**SSK2 (MAP kinase kinase kinase SSK2) in Saccharomyces cerevisiae**

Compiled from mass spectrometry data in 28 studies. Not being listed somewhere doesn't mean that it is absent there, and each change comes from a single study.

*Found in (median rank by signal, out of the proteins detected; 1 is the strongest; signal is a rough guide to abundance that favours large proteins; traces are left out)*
- cultured cells [#2200 of 3800 (21 studies, middle half 1900 to 2600)]

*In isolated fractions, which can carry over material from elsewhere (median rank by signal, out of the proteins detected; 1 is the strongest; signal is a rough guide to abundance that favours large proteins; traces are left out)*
- cultured cells, chromatin [#1100 of 4300 (2 studies, 1100 to 1200)]

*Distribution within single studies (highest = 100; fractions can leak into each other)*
- fractions of cultured cells: carbonate-washed membranes 100, crude membranes 69, ER membranes, Rtn1 immunoisolation 67, whole 50

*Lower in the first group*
- desiccated and rehydrated soluble fraction vs total lysate — clarified lysate of Saccharomyces cerevisiae BY4742 cells from log-phase culture — 1.5-fold (n=3)

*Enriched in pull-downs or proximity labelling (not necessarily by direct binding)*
- HA-PUB1 mutant N pull-down vs background control pull-down — anti-HA pull-downs from Saccharomyces cerevisiae cell lysates — 2.7-fold (n=5)
- Tom6 wild-type trap-peptide pull-down vs cysteine-blocked control beads — pull-downs with peptide-coupled SulfoLink beads from cytosolic fractions of Saccharomyces cerevisiae grown on glycerol medium — quantified only in Tom6 wt peptide (n=3)

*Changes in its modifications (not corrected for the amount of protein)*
- S118 phosphorylation (P53599): rapamycin for 1 h vs untreated, in npr1 deletion cells — Saccharomyces cerevisiae cells grown in synthetic dextrose complete medium — 1.7-fold lower (n=3)
- S118 phosphorylation (P53599): PKA inhibitor vs untreated, in exponential growth — Saccharomyces cerevisiae cells grown in SD medium — 6.3-fold lower (n=3)
- S118 phosphorylation (P53599): 8 days of starvation vs exponential growth, both untreated — Saccharomyces cerevisiae cells grown in SD medium — 13-fold lower (n=3)
- S118 phosphorylation (P53599): heat shock vs exponential growth, both untreated — Saccharomyces cerevisiae cells grown in SD medium — 2.3-fold lower (n=3)
- S118 phosphorylation (P53599): nitrogen starvation vs exponential growth, wild type — Saccharomyces cerevisiae wild-type cells grown in synthetic dextrose complete medium — 2-fold higher (n=6)
- S1444 phosphorylation (P53599): rapamycin for 1 h vs untreated, in npr1 deletion cells — Saccharomyces cerevisiae cells grown in synthetic dextrose complete medium — 1.5-fold higher (n=3)
- S1444 phosphorylation (P53599): nitrogen starvation vs exponential growth, wild type — Saccharomyces cerevisiae wild-type cells grown in synthetic dextrose complete medium — 2.1-fold lower (n=6)
- S2 phosphorylation (P53599): nitrogen starvation vs exponential growth, wild type — Saccharomyces cerevisiae wild-type cells grown in synthetic dextrose complete medium — 4.9-fold lower (n=6)
- S234 phosphorylation (P53599): nitrogen starvation vs exponential growth, wild type — Saccharomyces cerevisiae wild-type cells grown in synthetic dextrose complete medium — 1.7-fold lower (n=6)
- S37 phosphorylation (P53599): nitrogen starvation vs exponential growth, wild type — Saccharomyces cerevisiae wild-type cells grown in synthetic dextrose complete medium — 14-fold lower (n=6)
- S44 phosphorylation (P53599): nitrogen starvation vs exponential growth, wild type — Saccharomyces cerevisiae wild-type cells grown in synthetic dextrose complete medium — 2.5-fold lower (n=6)
- S54 phosphorylation (P53599): 8 days of starvation vs exponential growth, both untreated — Saccharomyces cerevisiae cells grown in SD medium — 4-fold lower (n=3)
- S54 phosphorylation (P53599): heat shock vs exponential growth, both untreated — Saccharomyces cerevisiae cells grown in SD medium — 2.3-fold higher (n=3)
- S54 and/or S57 phosphorylation (P53599): starvation vs exponential growth — Saccharomyces cerevisiae BY4741 cells — 2.3-fold lower (n=2)
- S57 phosphorylation (P53599): PKA inhibitor vs untreated, in exponential growth — Saccharomyces cerevisiae cells grown in SD medium — 2.2-fold lower (n=3)
- S57 phosphorylation (P53599): heat shock vs exponential growth, both untreated — Saccharomyces cerevisiae cells grown in SD medium — 2.4-fold higher (n=3)
- S74 phosphorylation (P53599): starvation vs exponential growth — Saccharomyces cerevisiae BY4741 cells — 3.8-fold lower (n=2)
- S78 phosphorylation (P53599): nitrogen starvation vs exponential growth, wild type — Saccharomyces cerevisiae wild-type cells grown in synthetic dextrose complete medium — 1.5-fold lower (n=6)
- T1573 phosphorylation (P53599): starvation vs exponential growth — Saccharomyces cerevisiae BY4741 cells — 1.8-fold lower (n=2)